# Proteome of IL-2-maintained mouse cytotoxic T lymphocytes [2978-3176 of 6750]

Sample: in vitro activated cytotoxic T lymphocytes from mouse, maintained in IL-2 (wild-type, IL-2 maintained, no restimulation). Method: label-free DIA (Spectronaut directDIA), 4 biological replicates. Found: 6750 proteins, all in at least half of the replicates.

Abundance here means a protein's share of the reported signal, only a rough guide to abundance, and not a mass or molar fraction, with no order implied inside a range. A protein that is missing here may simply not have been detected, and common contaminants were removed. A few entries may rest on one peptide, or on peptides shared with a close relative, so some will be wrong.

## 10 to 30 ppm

| gene name | protein |
| --- | --- |
| Abhd12 | Lysophosphatidylserine lipase ABHD12 |
| Abr | Active breakpoint cluster region-related protein |
| Acot8 | Acyl-coenzyme A thioesterase 8 |
| Agpat4 | 1-acyl-sn-glycerol-3-phosphate acyltransferase delta |
| Alcam | CD166 antigen |
| Ap3s1 | AP-3 complex subunit sigma-1 |
| Arglu1 | Arginine and glutamate-rich protein 1 |
| Arl2 | ADP-ribosylation factor-like protein 2 |
| Arsb | Arylsulfatase B |
| Bacc1 | BPTF-associated chromatin complex component 1 |
| Bnip1 | Vesicle transport protein SEC20 |
| Bod1l | Biorientation of chromosomes in cell division protein 1-like 1 |
| Ccdc6 | Coiled-coil domain-containing protein 6 |
| Ccdc9 | Coiled-coil domain-containing protein 9 |
| Cep170 | Centrosomal protein of 170 kDa |
| Chm | Rab proteins geranylgeranyltransferase component A 1 |
| Chmp1b2 | Charged multivesicular body protein 1B2 |
| Ciao2b | Cytosolic iron-sulfur assembly component 2B |
| Clcc1 | Chloride channel CLIC-like protein 1 |
| Clk3 | Dual specificity protein kinase CLK3 |
| Cnot10 | CCR4-NOT transcription complex subunit 10 |
| Coa3 | Cytochrome c oxidase assembly factor 3 homolog, mitochondrial |
| Cog7 | Conserved oligomeric Golgi complex subunit 7 |
| Cox5a | Cytochrome c oxidase subunit 5A, mitochondrial |
| Cpsf4 | Cleavage and polyadenylation specificity factor subunit 4 |
| Cpt2 | Carnitine O-palmitoyltransferase 2, mitochondrial |
| Ctdspl2 | CTD small phosphatase-like protein 2 |
| Cwc15 | Spliceosome-associated protein CWC15 homolog |
| Cwc25 | Pre-mRNA-splicing factor CWC25 homolog |
| Cyria | CYFIP-related Rac1 interactor A |
| Czib | CXXC motif containing zinc binding protein |
| Dcun1d1 | DCN1-like protein 1 |
| Dcun1d5 | DCN1-like protein 5 |
| Ddx50 | ATP-dependent RNA helicase DDX50 |
| Dhrs7b | Dehydrogenase/reductase SDR family member 7B |
| Dhx33 | ATP-dependent RNA helicase DHX33 |
| Diaph2 | Protein diaphanous homolog 2 |
| Dr1 | Protein Dr1 |
| Dus3l | tRNA-dihydrouridine(47) synthase [NAD(P)(+)]-like |
| E2f4 | Transcription factor E2F4 |
| Efr3a | Protein EFR3 homolog A |
| Egln1 | Egl nine homolog 1 |
| Eif1ad | Probable RNA-binding protein EIF1AD |
| Eif4a2 | Eukaryotic initiation factor 4A-II |
| Eloa | Elongin-A |
| Elovl1 | Very long chain fatty acid elongase 1 |
| Emc2 | ER membrane protein complex subunit 2 |
| Emc3 | ER membrane protein complex subunit 3 |
| Enoph1 | Enolase-phosphatase E1 |
| Ep400 | E1A-binding protein p400 |
| Ercc2 | General transcription and DNA repair factor IIH helicase subunit XPD |
| Erlin2 | Erlin-2 |
| Esf1 | ESF1 homolog |
| Espl1 | Separin |
| Exoc2 | Exocyst complex component 2 |
| Fam3c | Protein FAM3C |
| Fam50a | Protein FAM50A |
| Fhl3 | Four and a half LIM domains protein 3 |
| Frmd8 | FERM domain-containing protein 8 |
| Gaa | Lysosomal alpha-glucosidase |
| Gbp5 | Guanylate-binding protein 5 |
| Gclc | Glutamate--cysteine ligase catalytic subunit |
| Gclm | Glutamate--cysteine ligase regulatory subunit |
| Gemin2 | Gem-associated protein 2 |
| Gemin4 | Gem (Nuclear organelle) associated protein 4 |
| Gga3 | ADP-ribosylation factor-binding protein GGA3 |
| Gid8 | Glucose-induced degradation protein 8 homolog |
| Gimap1 | GTPase IMAP family member 1 |
| Gnpat | Dihydroxyacetone phosphate acyltransferase |
| Golgb1 | Golgin B1 |
| Golt1b | Vesicle transport protein GOT1B |
| Gprin3 | G protein-regulated inducer of neurite outgrowth 3 |
| Gstk1 | Glutathione S-transferase kappa 1 |
| Gtf3c1 | General transcription factor 3C polypeptide 1 |
| Gtse1 | G2 and S phase-expressed protein 1 |
| Hdhd5 | Haloacid dehalogenase-like hydrolase domain-containing 5 |
| Hectd4 | HECT domain E3 ubiquitin protein ligase 4 |
| Hibch | 3-hydroxyisobutyryl-CoA hydrolase, mitochondrial |
| Hkdc1 | Hexokinase HKDC1 |
| Hmgcl | Hydroxymethylglutaryl-CoA lyase, mitochondrial |
| Hsd17b7 | 3-keto-steroid reductase/17-beta-hydroxysteroid dehydrogenase 7 |
| Htatip2 | Protein HTATIP2 |
| Htra2 | Serine protease HTRA2, mitochondrial |
| Ifngr1 | Interferon gamma receptor 1 |
| Il12rb1 | Interleukin-12 receptor subunit beta-1 |
| Ilvbl | 2-hydroxyacyl-CoA lyase 2 |
| Ints9 | Integrator complex subunit 9 |
| Itk | Tyrosine-protein kinase ITK/TSK |
| Itpr1 | Inositol 1,4,5-trisphosphate-gated calcium channel ITPR1 |
| Jup | Junction plakoglobin |
| Kdm5c | Lysine-specific demethylase 5C |
| Kri1 | Protein KRI1 homolog |
| Limd1 | LIM domain-containing protein 1 |
| Lmf1 | Lipase maturation factor 1 |
| Ltb4r | Leukotriene B4 receptor 1 |
| Ly6c2 | Lymphocyte antigen 6C2 |
| Mboat7 | Membrane-bound acylglycerophosphatidylinositol O-acyltransferase MBOAT7 |
| Mcm3ap | Germinal-center associated nuclear protein |
| Med1 | Mediator of RNA polymerase II transcription subunit 1 |
| Med20 | Mediator of RNA polymerase II transcription subunit 20 |
| Med23 | Mediator of RNA polymerase II transcription subunit 23 |
| Mfsd10 | Major facilitator superfamily domain-containing protein 10 |
| Mib2 | E3 ubiquitin-protein ligase MIB2 |
| Mier1 | Mesoderm induction early response protein 1 |
| Mnat1 | CDK-activating kinase assembly factor MAT1 |
| Mob4 | MOB-like protein phocein |
| Mon2 | Protein MON2 homolog |
| Mrpl4 | Large ribosomal subunit protein uL4m |
| Mrpl46 | Large ribosomal subunit protein mL46 |
| Mrps26 | Small ribosomal subunit protein mS26 |
| Mrps5 | Small ribosomal subunit protein uS5m |
| Naa30 | N-alpha-acetyltransferase 30 |
| Naa35 | N-alpha-acetyltransferase 35, NatC auxiliary subunit |
| Nacc1 | Nucleus accumbens-associated protein 1 |
| Nat2 | Arylamine N-acetyltransferase 2 |
| Ndufa12 | NADH dehydrogenase [ubiquinone] 1 alpha subcomplex subunit 12 |
| Ndufa6 | NADH dehydrogenase [ubiquinone] 1 alpha subcomplex subunit 6 |
| Ndufb9 | NADH dehydrogenase [ubiquinone] 1 beta subcomplex subunit 9 |
| Nif3l1 | NIF3-like protein 1 |
| Nipsnap2 | Protein NipSnap homolog 2 |
| Nmt2 | Glycylpeptide N-tetradecanoyltransferase 2 |
| Nt5dc1 | 5'-nucleotidase domain-containing protein 1 |
| Nudt2 | Bis(5'-nucleosyl)-tetraphosphatase [asymmetrical] |
| Nufip2 | FMR1-interacting protein NUFIP2 |
| Osbpl5 | Oxysterol-binding protein-related protein 5 |
| Papss1 | Bifunctional 3'-phosphoadenosine 5'-phosphosulfate synthase 1 |
| Pccb | Propionyl-CoA carboxylase beta chain, mitochondrial |
| Phf2 | Lysine-specific demethylase PHF2 |
| Phip | PH-interacting protein |
| Pih1d1 | PIH1 domain-containing protein 1 |
| Pik3c3 | Phosphatidylinositol 3-kinase catalytic subunit type 3 |
| Pinx1 | PIN2/TERF1-interacting telomerase inhibitor 1 |
| Pip4k2c | Phosphatidylinositol 5-phosphate 4-kinase type-2 gamma |
| Pogz | Pogo transposable element with ZNF domain |
| Pole3 | DNA polymerase epsilon subunit 3 |
| Polr2h | DNA-directed RNA polymerases I, II, and III subunit RPABC3 |
| Ppa2 | Inorganic pyrophosphatase 2, mitochondrial |
| Prc1 | Protein regulator of cytokinesis 1 |
| Prkd2 | Serine/threonine-protein kinase D2 |
| Prmt7 | Protein arginine N-methyltransferase 7 |
| Prpf39 | Pre-mRNA-processing factor 39 |
| Psmg3 | Proteasome assembly chaperone 3 |
| Ptpn9 | Tyrosine-protein phosphatase non-receptor type 9 |
| Q8R3Y5 | Uncharacterized protein C19orf47 homolog |
| Qki | KH domain-containing RNA-binding protein QKI |
| Qrich1 | Transcriptional regulator QRICH1 |
| Rab24 | Ras-related protein Rab-24 |
| Rad18 | E3 ubiquitin-protein ligase RAD18 |
| Rala | Ras-related protein Ral-A |
| Rap2c | Ras-related protein Rap-2c |
| Rbm33 | RNA-binding protein 33 |
| Rbm34 | RNA-binding protein 34 |
| Rbm4 | RNA-binding protein 4 |
| Rcn1 | Reticulocalbin-1 |
| Reps1 | RalBP1-associated Eps domain-containing protein 1 |
| Retreg2 | Reticulophagy regulator 2 |
| Rheb | GTP-binding protein Rheb |
| Rmdn3 | Regulator of microtubule dynamics protein 3 |
| Rpusd2 | Pseudouridylate synthase RPUSD2 |
| Rraga | Ras-related GTP-binding protein A |
| Sdr39u1 | Epimerase family protein SDR39U1 |
| Sec62 | Translocation protein SEC62 |
| Sel1l | Protein sel-1 homolog 1 |
| Sh2d1a | SH2 domain-containing protein 1A |
| Sigirr | Single Ig IL-1-related receptor |
| Slamf7 | SLAM family member 7 |
| Slc30a7 | Zinc transporter 7 |
| Slc38a1 | Sodium-coupled neutral amino acid symporter 1 |
| Slirp | SRA stem-loop-interacting RNA-binding protein, mitochondrial |
| Smarcal1 | SWI/SNF-related matrix-associated actin-dependent regulator of chromatin subfamily A-like protein 1 |
| Smc6 | Structural maintenance of chromosomes protein 6 |
| Smg8 | Nonsense-mediated mRNA decay factor SMG8 |
| Snx17 | Sorting nexin-17 |
| Soat1 | Sterol O-acyltransferase 1 |
| Stn1 | CST complex subunit STN1 |
| Strip1 | Striatin-interacting protein 1 |
| Sugp1 | SURP and G-patch domain-containing protein 1 |
| Suv39h1 | Histone-lysine N-methyltransferase SUV39H1 |
| Swap70 | Switch-associated protein 70 |
| Tacc1 | Transforming acidic coiled-coil-containing protein 1 |
| Taf2 | Transcription initiation factor TFIID subunit 2 |
| Tbc1d13 | TBC1 domain family member 13 |
| Trappc11 | Trafficking protein particle complex subunit 11 |
| Ttc39b | Tetratricopeptide repeat protein 39B |
| Tut4 | Terminal uridylyltransferase 4 |
| Ubr7 | Putative E3 ubiquitin-protein ligase UBR7 |
| Usp48 | Ubiquitin carboxyl-terminal hydrolase 48 |
| Utp11 | Probable U3 small nucleolar RNA-associated protein 11 |
| Utrn | Utrophin |
| Vps28 | Vacuolar protein sorting-associated protein 28 homolog |
| Vps35l | VPS35 endosomal protein-sorting factor-like |
| Vps51 | Vacuolar protein sorting-associated protein 51 homolog |
| Washc2 | WASH complex subunit 2 |
| Wdr37 | WD repeat-containing protein 37 |
| Wiz | Protein Wiz |
| Xrcc1 | DNA repair protein XRCC1 |
| Ythdf1 | YTH domain-containing family protein 1 |
| Zc3hc1 | Zinc finger C3HC-type protein 1 |
| Zmiz1 | Zinc finger MIZ domain-containing protein 1 |